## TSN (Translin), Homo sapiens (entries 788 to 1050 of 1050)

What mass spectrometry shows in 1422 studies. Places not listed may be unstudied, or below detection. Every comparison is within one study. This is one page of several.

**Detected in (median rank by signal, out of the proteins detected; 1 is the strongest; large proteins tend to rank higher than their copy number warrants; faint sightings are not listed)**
* 451Lu cells — #2100 of 4000 (1 study)
* sensorimotor cortex — #1900 of 3200 (1 study)
* tumor — #2600 of 6200 (1 study)
* SF188 cells — #1700 of 2800 (1 study)
* primary hepatocytes — #2400 of 5400 (2 studies, 2400 to 2500)
* cardiac microtissue — #1900 of 3300 (1 study)
* interventricular septum — #2500 of 5400 (1 study)
* epithelial cells — #1800 of 2900 (1 study)
* Purkinje cells — #2000 of 3400 (1 study)
* activated CD4+ T cells — #2000 of 3400 (1 study)
* HFFF-TERT fibroblasts — #2800 of 6900 (2 studies, 1500 to 4200)
* HFFF-TERT fibroblasts (Homo sapiens with Vaccinia virus) — #2900 of 6900 (2 studies, 1600 to 4200)
* honeycomb cyst airway — #2100 of 3500 (1 study)
* D283 Med cells — #3400 of 9600 (1 study)
* melanoma tumor — #1800 of 2700 (1 study)
* Patu-T cells — #1900 of 2800 (1 study)
* NCI-H929 cells — #3300 of 8500 (1 study)
* TIG-3 cells — #3000 of 6700 (1 study)
* RC-K8 cells — #3200 of 7800 (1 study)
* metastatic pancreatic ductal adenocarcinoma tumor — #3100 of 7000 (1 study)
* oral squamous cell carcinoma — #2600 of 4600 (1 study)
* luminal progenitor cells — #2900 of 5800 (1 study)
* tumor-associated macrophages — #2600 of 4700 (2 studies, 1300 to 3900)
* urothelial tumoroids — #2400 of 3800 (1 study)
* HFFF2 cells — #3200 of 6700 (1 study)
* placental villi (Homo sapiens with Zika virus) — #2200 of 3200 (1 study)
* occipital artery — #2600 of 4200 (1 study)
* 3D bone model — #2300 of 3300 (1 study)
* placenta barrier model — #3300 of 7000 (1 study)
* fibroblasts (Homo sapiens with Human betaherpesvirus 5) — #3400 of 6900 (1 study)
* OV231 cells — #3400 of 7200 (1 study)
* PEO1 cells — #3200 of 6300 (1 study)
* occipital cortex — #2600 of 3800 (1 study)
* HFFF2 cells (Homo sapiens with Human betaherpesvirus 5) — #3600 of 6800 (1 study)
* urothelial cells — #3800 of 7500 (1 study)
* urothelial cells (Homo sapiens with BK polyomavirus) — #3900 of 7500 (1 study)
* N/TERT-1 keratinocytes — #3800 of 6900 (1 study)
* renal proximal tubular epithelial cells (Homo sapiens with BK polyomavirus) — #3900 of 7500 (1 study)
* renal proximal tubular epithelial cells — #4000 of 7500 (1 study)
* fibroblasts (Homo sapiens with Murine respirovirus) — #4100 of 7300 (1 study)
* THP-1 macrophages (Homo sapiens with Vaccinia virus) — #4500 of 7200 (1 study)

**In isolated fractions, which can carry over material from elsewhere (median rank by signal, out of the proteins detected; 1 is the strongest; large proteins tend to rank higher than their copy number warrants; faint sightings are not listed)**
* IMR-90 cells, soluble fraction — #130 of 7100 (1 study)
* THP-1 cells, culture medium — #150 of 2000 (1 study)
* SW480 cells, culture medium — #200 of 3700 (2 studies, 160 to 250)
* LS1034 cells, culture medium — #300 of 5700 (1 study)
* apoptotic bodies, extracellular vesicles — #200 of 2200 (1 study)
* neutrophils, cytosol — #200 of 1500 (1 study)
* COLO 205 cells, culture medium — #270 of 2200 (1 study)
* BEAS-2B cells, nucleus — #360 of 3600 (1 study)
* brain microvascular endothelial cells, culture medium — #250 of 1700 (1 study)
* MCF-7 cells, culture medium — #160 of 580 (1 study)
* BEAS-2B cells, cytoplasm — #420 of 3800 (1 study)
* MDA-MB-231 cells, cytosol — #450 of 4200 (1 study)
* HT-29 cells, culture medium — #320 of 2200 (1 study)
* HCT116 cells, culture medium — #340 of 2400 (2 studies, 230 to 460)
* THP-1 macrophages, culture medium — #250 of 1200 (1 study)
* LoVo cells, culture medium — #330 of 2100 (1 study)
* tumoroids, culture medium — #200 of 760 (1 study)
* H522 cells, culture medium — #260 of 1300 (1 study)
* Caco-2 cells, culture medium — #340 of 2100 (2 studies, 300 to 380)
* Huh7 cells, culture medium — #280 of 1400 (1 study)
* MIA PaCa-2 cells, soluble fraction — #340 of 2000 (1 study)
* blood, depleted of abundant proteins — #250 of 1100 (1 study)
* PC-3 cells, extracellular vesicles — #460 of 3600 (1 study)
* PANC-1 cells, culture medium — #360 of 2200 (2 studies, 350 to 380)
* MIA PaCa-2 cells, culture medium — #410 of 2600 (2 studies, 360 to 460)
* LNCaP cells, extracellular vesicles — #510 of 3800 (1 study)
* pancreatic cancer cell lines, culture medium — #540 of 4100 (1 study)
* U2OS cells, mitochondrial membranes — #500 of 3600 (1 study)
* mesenchymal stromal cells, extracellular vesicles — #400 of 2200 (1 study)
* glioblastoma cells, culture medium — #410 of 2300 (2 studies, 110 to 700)
* MHCC97L cells, culture medium — #290 of 1100 (1 study)
* H2228 cells, culture medium — #320 of 1300 (1 study)
* NB-EBC1 cells, plasma membrane — #650 of 5000 (1 study)
* HPDE cells, culture medium — #420 of 2000 (1 study)
* neuroblastoma xenograft, plasma membrane — #630 of 4300 (1 study)
* NGP cells, plasma membrane — #710 of 5500 (1 study)
* PLB-985 cells, extracellular vesicles (Homo sapiens with Aspergillus fumigatus) — #380 of 1500 (1 study)
* hippocampus, lysis buffer extract — #650 of 4300 (1 study)
* HEK293T cells, gel filtration complex fractions — #390 of 1500 (1 study)
* fetal cortex cerebroids, cellular CHAPS-soluble fraction — #510 of 2700 (1 study)
* PLB-985 cells, extracellular vesicles — #380 of 1500 (1 study)
* colorectal cancer cell lines, culture medium — #630 of 4100 (1 study)
* HNSCC cell lines, culture medium — #550 of 3000 (1 study)
* pancreatic cancer cells, culture medium — #370 of 1300 (1 study)
* MEG-01 cells, secretome — #490 of 2300 (1 study)
* KM12L4a cells, culture medium — #540 of 2700 (1 study)
* brain white matter, myelin — #690 of 4600 (1 study)
* HEK293F cells, cytoplasm — #780 of 5700 (1 study)
* HS-5 cells, culture medium — #450 of 1900 (1 study)
* HEK293 cells, soluble fraction — #690 of 4300 (1 study)
* MDA-MB-231 cells, culture medium — #570 of 2800 (2 studies, 550 to 580)
* fibroblasts, culture medium — #450 of 1700 (1 study)
* pancreatic cancer stem cells, culture medium — #410 of 1400 (1 study)
* pancreatic ductal adenocarcinoma cells, secretome — #620 of 3100 (1 study)
* lung, soluble fraction — #540 of 2300 (1 study)
* RKO cells, culture medium — #530 of 2200 (1 study)
* HEK293 cells, cytosol — #670 of 3500 (1 study)
* lung cancer cell lines, culture medium — #740 of 4100 (1 study)
* angular gyrus, sarkosyl-insoluble fraction — #1000 of 7500 (1 study)
* U2OS cells, mitochondria-enriched membranes — #740 of 3900 (1 study)
* cancer-associated fibroblasts, culture medium — #760 of 4100 (1 study)
* JEG-3 cells, extracellular vesicles (Homo sapiens with Zika virus) — #480 of 1600 (1 study)
* MOLM-14 cells, extracellular vesicles — #640 of 2800 (1 study)
* MDA-MB-231 cells, sheddome supernatant — #560 of 2100 (1 study)
* MDA-MB-468 cells, culture medium — #610 of 2400 (1 study)
* HEK293 cells, culture medium — #620 of 2500 (1 study)
* SUIT-2 cells, culture medium — #550 of 1900 (1 study)
* NBL-S cells, plasma membrane — #890 of 4800 (1 study)
* myotubes, culture medium — #640 of 2500 (1 study)
* HCT116 cells, cytoplasm — #700 of 3000 (2 studies, 580 to 830)
* Huh7 cells, cytoplasm — #980 of 5700 (1 study)
* A549 cells, late endosomes (Homo sapiens with Influenza A virus) — #1100 of 7200 (1 study)
* HUVEC, culture medium — #730 of 3100 (1 study)
* HEK293T cells, microsomes — #1100 of 6400 (1 study)
* white matter, extracellular vesicles — #780 of 3500 (1 study)
* spinal cord, synaptoneurosomes — #990 of 5500 (1 study)
* HD-MB03 cells, nucleus — #620 of 2200 (1 study)
* fetal cortex cerebroids, insoluble extracellular matrix fraction — #680 of 2500 (1 study)
* BLaER1 cells, chromatin — #960 of 4800 (1 study)
* retina, RIPA buffer extract — #940 of 4600 (1 study)
* foreskin fibroblasts, cytoplasm — #1100 of 5900 (1 study)
* ASC52telo cells, extracellular vesicles — #880 of 3700 (1 study)
* KG-1a cells, SMA-resistant membranes — #750 of 2700 (1 study)
* K562 cells, NP-40-soluble fraction — #1100 of 5400 (1 study)
* umbilical vein endothelial cells, mitochondria — #860 of 2900 (1 study)
* hippocampus, RIPA buffer extract — #1100 of 4200 (1 study)
* Jurkat cells, extracellular vesicles — #1100 of 4600 (1 study)
* engineered vascular tissue, soluble extract — #1700 of 8100 (1 study)
* retina, lysis buffer extract — #1200 of 4400 (1 study)
* IMR-5 cells, plasma membrane — #1200 of 4500 (1 study)
* A549 cells, early endosomes (Homo sapiens with Influenza A virus) — #2100 of 7400 (1 study)

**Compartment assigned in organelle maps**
* cytosol — U2OS cells, HFFF2 cells, HEK293 cells, SGBS adipocytes, iPSC-CMs, A549 cells
* cytoplasm — MRC-5 cells, fibroblasts

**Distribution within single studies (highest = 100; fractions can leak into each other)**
* HCC1569 cells 100, HCC1937 cells 73, HCC1954 cells 71, MCF7 cells 70, down to BT-549 cells 58
* U-937 cells 100, PLB-985 cells 80, Mono-Mac-6 cells 78, SIG-M5 cells 71, down to OCI-AML2 cells 41
* G-361 cells 100, SK-MEL-3 cells 97, SK-MEL-1 cells 85, SH-4 cells 81, down to A375 cells 38
* COR-L24 cells 100, TT cells 27, KYSE-270 cells 11, SU.86.86 cells 9
* U2OS cells 100, HCT116 cells 77, HEK293T cells 59, RPE1 cells 53
* SNU-182 cells 100, PLC/PRF/5 cells 88, HepG2 cells 80, Hep3B cells 73, down to HLE cells 28
* Panc 10.05 cells 100, AsPC-1 cells 75, HPAC cells 65, MIA PaCa-2 cells 51, down to PANC-1 cells 29
* NCI-H23 cells culture medium 100, NCI-H1975 cells culture medium 53, NCI-H1437 cells culture medium 48
* PANC-1 cells 100, PANC-1 and stellate cell co-culture 71
* JHOC-5 cells 100, SK-OV-3 cells 86, CaOV3 cells 60, OVSAHO cells 58, down to A2780 cells 40
* gastric tumor stroma 100, gastric tumor tissue immune cells 75, gastric tumor tissue 33
* fractions of neural stem cells: cytosol 100, whole 94, nucleus 28
* NOMO-1 cells 100, K562 cells 94, MOLM-16 cells 45
* fractions of HEK293T cells: whole 100, microsomes 71, REEP5-positive ER membrane vesicles 49
* fractions of MDA-MB-231 cells: large extracellular vesicles 100, blebbisomes 87, motile vesicles 70, small extracellular vesicles 13

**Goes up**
* SARS-CoV-2 infection vs mock — primary human brain astrocytes cultured from healthy cortical tissue — 1.4× (n=3)
* 24 h after induction vs uninduced, both DMSO vehicle — chromatin fraction of human BLaER1 cells — 1.5× (n=3)
* 7 days storage vs immediate processing, citrate tube — large extracellular vesicles isolated from blood plasma of healthy adults — 4.4× (n=3)
* SARS-CoV-2 infection (24 h) vs mock — human Calu-3 cells — 1.9× (n=3)
* day 43 vs day 0 of differentiation — human cerebral organoids derived from stem cells — 1.4× (n=4)
* day 70 vs day 0 of differentiation — human cerebral organoids derived from stem cells — 1.4× (n=4)
* Barrett's esophagus vs normal esophagus — esophageal biopsies from humans — 1.6× (n=5)
* heat shock vs control — crude chromatin fraction of human HEK293 cells — 2× (n=3)
* heat shock followed by recovery vs control — crude chromatin fraction of human HEK293 cells — 1.8× (n=3)
* MG132 vs DMSO in cysteine-free medium — human HEK293T cells — 2.5× (n=4)
* MLN4924 vs DMSO in cysteine-free medium — human HEK293T cells — 1.6× (n=4)
* HNF4A DNA-binding domain deletion vs wild type, at day 9 — hepatic progenitor cells (day 9 of differentiation) derived from human embryonic stem cells — 1.6× (n=4)
* HNF4A DNA-binding domain deletion vs wild type, at day 16 — immature hepatocytes (day 16 of differentiation) derived from human embryonic stem cells — 1.7× (n=4)
* ATP6V1E1 knockdown vs non-targeting control — lysosomes isolated by Lyso-IP from human K562 CRISPRi cells (total lysosomal extract) — 1.5× (n=3)
* HFrEF with right ventricular dysfunction vs non-failing donor hearts — left ventricular myocardium of human hearts — 1.7× (n=10)
* large cell neuroendocrine carcinoma vs adenocarcinoma — early-stage non-small cell lung cancer tumours — 1.3× (n=10)
* formalin-fixed paraffin-embedded vs fresh frozen preservation — WHO grade I meningioma tumour tissue from patients — 2.2× (n=8)
* 100 nM crenolanib vs DMSO control — extracellular vesicles secreted by human MOLM-14 acute myeloid leukemia cells — 1.5× (n=3)
* 10 nM crenolanib plus 50 nM HPI-1 vs DMSO control — extracellular vesicles secreted by human MOLM-14 acute myeloid leukemia cells — 1.5× (n=3)
* M2c (M-CSF, then IL-10) vs M1 (GM-CSF, then LPS and IFN-γ) — primary human monocyte-derived macrophages differentiated in vitro from blood CD14+ monocytes — 2.1× (n=4)
* pancreatoblastoma vs normal — formalin-fixed paraffin-embedded pancreas tissue from people — 2.3× (n=9)
* 5 uM brequinar (7 days) vs DMSO — human PaTu-8902 pancreatic cancer cells — 1.6× (n=3)
* STAU1 knockdown vs control — human RD embryonal rhabdomyosarcoma cells — 1.9× (n=3)
* postoperative leakage vs no leakage, day 3 after surgery — postoperative abdominal drain fluid from patients after pancreatic surgery — 1.6× (n=14)
* TNF plus Smac mimetic plus IDN-6556 (7 h) vs untreated — culture supernatant of human U937 cells — 3.3× (n=4)
* IDN-6556 added to TNF plus Smac mimetic (7 h) — culture supernatant of human U937 cells — 4.1× (n=4)

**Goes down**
* 22Rv1 prostate cancer cells vs benign RWPE-1 cells, both in MEM — human 22Rv1 prostate cancer cells vs human RWPE-1 benign prostate epithelial cells — 2.2× (n=3)
* thalidomide-degrader-resistant vs parental — human A1847 ovarian cancer cells — 1.6× (n=4)
* EBV infection (2 days) vs uninfected — primary B cells isolated from human peripheral blood and cultured — 1.4× (n=3)
* EBV infection (4 days) vs uninfected — primary B cells isolated from human peripheral blood and cultured — 2× (n=3)
* EBV infection (7 days) vs uninfected — primary B cells isolated from human peripheral blood and cultured — 2.1× (n=3)
* EBV infection (14 days) vs uninfected — primary B cells isolated from human peripheral blood and cultured — 2× (n=3)
* EBV infection (28 days) vs uninfected — primary B cells isolated from human peripheral blood and cultured — 2.3× (n=3)
* adipogenic differentiation (14 days) vs undifferentiated — human bone marrow-derived mesenchymal stromal cells expanded in culture — 2.1× (n=5)
* paraquat (100 µM, 24 h) vs untreated — primary human brain microvascular endothelial cells — 2× (n=3)
* ERRα shRNA knockdown vs control shRNA — human Caki-1 clear cell renal carcinoma cells — 2.4× (n=3)
* 96 h after BCR stimulation vs before stimulation — primary chronic lymphocytic leukemia B cells from peripheral blood of patients, cultured ex vivo — 1.9× (n=6)
* cortical organoids (BrainPhys medium) vs undifferentiated iPSCs — 10-week cortical organoids differentiated from human induced pluripotent stem cells vs human induced pluripotent stem cells (UCLiOO017-A-1 line) — 1.8× (n=3)
* p62 knockdown vs control shRNA — cultured human cancer cells carrying mutant p53 R273H — 1.5× (n=2)
* p53 and p62 double knockdown vs control shRNA — cultured human cancer cells carrying mutant p53 R273H — 1.7× (n=2)
* FBL knockdown vs scrambled control, 48 h — cultured human cells — 1.4× (n=3)
* FBL knockdown vs scrambled control, 96 h — cultured human cells — 1.6× (n=3)
* STM METTL3 inhibitor vs DMSO — cultured human cells — 1.5× (n=4)
* toxic epidermal necrolysis vs healthy skin — pan-cytokeratin-positive keratinocytes laser-microdissected from FFPE skin biopsies of people — 1.6× (n=5)
* day 12 of hepatogenic differentiation vs day 0 undifferentiated — human induced pluripotent stem cells undergoing hepatogenic differentiation — 2× (n=4)
* day 12 of HC3X differentiation vs day 0 undifferentiated — human induced pluripotent stem cells undergoing hepatogenic differentiation — 1.6× (n=4)
* day 20 of HC3X differentiation vs day 0 undifferentiated — human induced pluripotent stem cells undergoing hepatogenic differentiation — 1.6× (n=4)
* induced hepatocytes vs iPSCs, both control — induced hepatocytes differentiated from human iPSCs in culture vs human induced pluripotent stem cells — 1.9× (n=5)
* Ngn2-induced neurons (18 days) vs hiPSCs — human hiPSC-derived Ngn2-induced neurons vs human hiPSCs — 2.4× (n=2)
* day 2 vs day 0 of neuronal differentiation — H9 human embryonic stem cells differentiating into induced neurons by NGN2 induction — 1.4× (n=2)
* day 15 vs day 9 of differentiation — human iPSC-derived NGN2-induced glial-free excitatory neurons (igNeurons) differentiated from iPSCs — 1.9× (n=3)
* day 40 neurons vs undifferentiated iPSCs — human iPSC-derived NGN2-induced glial-free excitatory neurons (igNeurons) differentiated from iPSCs — 2× (n=3)
* day 7 of neuronal induction vs undifferentiated iPSCs — human iPSC-derived cells carrying doxycycline-inducible NGN2, cultured feeder-free — 1.7× (n=3)
* day 14 of neuronal induction vs undifferentiated iPSCs — human iPSC-derived cells carrying doxycycline-inducible NGN2, cultured feeder-free — 1.7× (n=3)
* day 14 of neuronal differentiation vs undifferentiated iPSCs — human KOLF2.1J iPSCs differentiated into neurons in culture — 1.5× (n=5)
* day 21 of neuronal differentiation vs undifferentiated iPSCs — human KOLF2.1J iPSCs differentiated into neurons in culture — 1.9× (n=5)
* day 28 of neuronal differentiation vs undifferentiated iPSCs — human KOLF2.1J iPSCs differentiated into neurons in culture — 1.9× (n=5)
* day 4 of differentiation vs day 0 iPSCs — human Ff-I01 iPSCs differentiated into hepatocyte-like cells in 2D culture — 1.7× (n=2)
* day 7 of differentiation vs day 0 iPSCs — human Ff-I01 iPSCs differentiated into hepatocyte-like cells in 2D culture — 3× (n=3)
* day 9 of differentiation vs day 0 iPSCs — human Ff-I01 iPSCs differentiated into hepatocyte-like cells in 2D culture — 2.7× (n=3)
* day 11 of differentiation vs day 0 iPSCs — human Ff-I01 iPSCs differentiated into hepatocyte-like cells in 2D culture — 3.4× (n=3); this study has 3 more such comparisons
* chronic BRAF-inhibitor resistant vs parental, both DMSO-treated — human K029A melanoma cells — 1.8× (n=3)
* chromophobe renal cell carcinoma tumour vs adjacent healthy kidney tissue — adjacent non-tumour kidney tissue from patients with chromophobe renal cell carcinoma — 1.6× (n=10)
* differentiation day 4 (96 h) vs proliferating myoblasts (day -1) — immortalized human KM155C25 skeletal muscle satellite cells — 1.5× (n=3)
* hepatocellular carcinoma vs intrahepatic cholangiocarcinoma on normal liver — fresh-frozen tumour tissue from patients with liver or bile duct cancers — 2.2× (n=6)
* M1 macrophages vs monocytes — monocyte-derived myeloid cells from healthy human blood donors vs monocytes from healthy human blood donors — 3.2× (n=3)
* M2 macrophages vs monocytes — monocyte-derived myeloid cells from healthy human blood donors vs monocytes from healthy human blood donors — 2.7× (n=3)
* FGF2 (24 h) vs control — human MCF-7 breast cancer cells — 1.5× (n=3)
* retinoic acid in 10% FBS for 6 days vs undifferentiated — human SH-SY5Y neuroblastoma cells — 1.5× (n=3)
* 2 days after wounding vs 1 day after wounding — full-thickness skin biopsies from leg wounds of healthy older adults — 1.7× (n=14)
* 7 days after wounding vs 1 day after wounding — full-thickness skin biopsies from leg wounds of healthy older adults — 2× (n=14)
* 500 nM decitabine vs untreated — human SKOV3-IP1 ovarian cancer cells — 2.3× (n=3)
* primary ciliary dyskinesia vs cystic fibrosis before therapy — sputum of adults and adolescents — 1.5× (n=29)
* FB23-2 (8 µM, 24 h) vs DMSO — patient-derived SU-DIPGXIII diffuse midline glioma cells — 1.7× (n=3)
* Sertoli cell only syndrome vs obstructive azoospermia with normal spermatogenesis — formalin-fixed paraffin-embedded testis biopsies from men with azoospermia — 1.9× (n=9)
* squamous cell carcinoma vs basal cell carcinoma — tumour interstitial fluid from human skin tumour biopsies — 2.6× (n=7)

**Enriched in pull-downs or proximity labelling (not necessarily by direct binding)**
* FLAG-SMG5 pull-down vs FLAG control — anti-FLAG pull-downs from doxycycline-induced human Flp-In T-REx 293 stable cell lines — quantified only in SMG5 bait (n=4)
* hydroxylamine-treated (S-palmitoylated protein enrichment) vs no hydroxylamine control — acyl-biotin exchange streptavidin pull-downs from human HEK293 cells — quantified only in hydroxylamine (n=4)
* GlcNAz labeling vs no GlcNAz — GlcNAz click-chemistry pull-downs from human HEK293T cells — 7.3× (n=3)
* OB-b3 probe (1 µM) vs null probe (20 µM) — biotin-azide Neutravidin pull-downs of photo-crosslinked probe-labelled proteins from human SJSA-1 cells — 3.3× (n=4)
* OP-1 probe (10 µM) vs null probe (20 µM) — biotin-azide Neutravidin pull-downs of photo-crosslinked probe-labelled proteins from human SJSA-1 cells — 3.6× (n=4)
* PP-2 probe (5 µM) vs null probe (20 µM) — biotin-azide Neutravidin pull-downs of photo-crosslinked probe-labelled proteins from human SJSA-1 cells — 4.4× (n=4)
* Flag-Tet2CD pull-down vs empty vector pull-down — anti-FLAG pull-downs from human SW480 colon cancer cells — quantified only in SW480 Tet2CD (n=3, technical repeats)
* TurboID-TAp53β pull-down vs TurboID alone — streptavidin pull-downs from human U2OS Flp-In T-REx cells expressing TurboID fusions, induced with tetracycline for 24 h — 3.6× (n=3)

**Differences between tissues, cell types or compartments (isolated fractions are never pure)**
* late vs early endosomes, infected without amphotericin B — Homo sapiens A549 cells — 2.3× higher (n=3)
* density fraction 4 (endo-lysosomal-enriched EVs) vs fraction 1 (plasma membrane-enriched EVs) — extracellular vesicles isolated by density gradient from postmortem brain tissue of individuals with Alzheimer's disease — 1.6× lower (n=8)
* density fraction 8 vs fraction 1 — extracellular vesicles isolated by density gradient from postmortem brain tissue of individuals with Alzheimer's disease — 2.4× lower (n=5)
* cancer-associated fibroblasts vs cancer cell lines — Homo sapiens — 1.5× lower (n=3)
* nucleus vs cytosol, resting cells — Homo sapiens CD4+ T cells — 2.7× lower (n=3)
* membrane/organelle fraction vs cytosol, resting cells — Homo sapiens CD4+ T cells — 1.8× lower (n=3)
* nucleus vs cytoplasm in mock-infected cells — Homo sapiens cultured cells — 7.8× lower (n=4)
* exomeres vs extracellular vesicle pellet, 2D culture — conditioned medium of human DiFi colorectal cancer cells — 7.9× higher (n=3)
* supermeres vs extracellular vesicle pellet, 2D culture — conditioned medium of human DiFi colorectal cancer cells — 4× higher (n=3)
* exomeres vs extracellular vesicle pellet, 3D culture — conditioned medium of human DiFi colorectal cancer cells — 4.1× higher (n=3)
* nuclear vs cytoplasmic fraction, mock-infected — Homo sapiens foreskin fibroblasts — 6.9× lower (n=3)
* tumor cell regions vs cancer-associated fibroblast regions — Homo sapiens — 2.4× lower (n=3)
* nuclear fraction vs cytoplasmic fraction — Homo sapiens HEK293F cells — 3.9× lower (n=4)
* microsomes vs cell lysate — human HEK293T cells expressing cleavable epitope-tagged REEP5 — 1.4× lower (n=3)
* microsomes vs cell lysate — human HEK293T cells expressing cleavable epitope-tagged SEC61b — 1.3× lower (n=3)
* HepG2 cells vs PH5CH hepatocytes — Homo sapiens — 1.8× higher (n=3)
* HLE cells vs PH5CH hepatocytes — Homo sapiens — 1.5× lower (n=3)
* Huh-7 Lunet hepatoma cells vs HEK293 cells — Homo sapiens — 1.6× lower (n=4)
* HUVECs vs iPSCs — Homo sapiens — 1.7× lower (n=3)
* liver sinusoidal endothelial cells vs hepatocytes — Homo sapiens — 2.8× higher (n=3)
* MoVes vs small EVs — extracellular vesicles from human MDA-MB-231 breast cancer cells — 4.8× higher (n=3)
* monocytes vs CD8+ T cells — Homo sapiens — 1.6× lower (n=4)
* nucleus vs whole cell input — human neural stem cells — 2.9× lower (n=4)
* nucleus vs cytosol — human neural stem cells — 3.1× lower (n=4)
* PC3 vs 22RV1 cells, both vehicle controls in full medium — Homo sapiens — 1.7× higher (n=2)
* RKO cells vs iPSCs — Homo sapiens — 1.3× lower (n=3)
* small membrane-bound remnants vs cell lysate — human SW480 colorectal cancer cells — 1.5× lower (n=3)
* large extracellular vesicles vs cell lysate — human SW620 colorectal cancer cells — 1.9× lower (n=3)
* small membrane-bound remnants vs cell lysate — human SW620 colorectal cancer cells — 1.9× lower (n=3)